# Human plasma metabolites (positive-ion mode) in head and neck squamous cell carcinoma before neoadjuvant SBRT plus anti-PD-L1

Plasma was collected from patients with HPV-unrelated head and neck squamous cell carcinoma before neoadjuvant stereotactic radiotherapy combined with the PD-L1-blocking antibody durvalumab, and these patients later turned out to respond to treatment. Polar metabolites were extracted with organic solvent and analysed by liquid chromatography-mass spectrometry in positive-ion mode, which favours amines, amino acids and carnitines.

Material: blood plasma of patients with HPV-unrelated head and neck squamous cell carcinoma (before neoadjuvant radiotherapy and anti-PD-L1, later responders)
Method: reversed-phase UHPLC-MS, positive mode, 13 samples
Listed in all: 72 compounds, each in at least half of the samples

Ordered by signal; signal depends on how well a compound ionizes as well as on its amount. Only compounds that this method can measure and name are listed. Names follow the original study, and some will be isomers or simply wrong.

rank	name
1	Carnitine
2	Valine
3	Leucine or Isoleucine
4	Proline
5	CAR 2:0
6	Tryptophan
7	Choline
8	Creatinine
9	Tyrosine
10	Creatine
11	Alanine
12	5-Oxoproline
13	Lysine
14	Methionine
15	Picolinic acid
16	Phenylalanine
17	trans-4-Hydroxyproline
18	CAR 10:0
19	Arginine
20	Histidine
21	Anthranilic acid
22	Dimethylglycine
23	CAR 3:0
24	CAR 8:0
25	Ornithine
26	CAR 8:1
27	CAR 10:1
28	CAR 5:0
29	Allantoic acid
30	Citrulline
31	CAR 4:0
32	CAR 12:1
33	5-Hydroxyisouric acid
34	Serine
35	N-Acetylornithine
36	Serotonin
37	CAR 14:1
38	CAR 12:0
39	CAR 4:0;OH
40	Indoxyl
41	Cysteinylglycine
42	CAR 6:0
43	CAR 18:1
44	Homocysteine
45	Phosphoserine
46	Indole
47	Guanidoacetic acid
48	Uracil
49	cIMP
50	gamma-Glutamyl-gamma-aminobutyric acid
51	CAR 16:1
52	4-Acetamidobutanoic acid
53	Pantothenic acid
54	CAR 16:0
55	gamma-Oxalocrotonic acid
56	Indole-3-acetic acid
57	CAR 14:0
58	Spermidine
59	Indole-3-acetaldehyde
60	Kynurenine
61	Thymidine
62	CAR 5:1
63	gamma-Glutamylalanine
64	CAR 4:0;DC
65	Sphingosine
66	CAR 5:0;OH
67	Spermine
68	CAR 20:4
69	CAR 6:0;DC
70	Biliverdin
71	Dopamine
72	CAR 18:0

Free carnitine and acetylcarnitine (CAR 2:0) sit at the top alongside branched-chain amino acids, proline and tryptophan, a pattern expected for plasma measured in positive mode. A long series of short-, medium- and long-chain acylcarnitines follows, reflecting fatty acid oxidation products that circulate in blood. Creatine and creatinine are also prominent.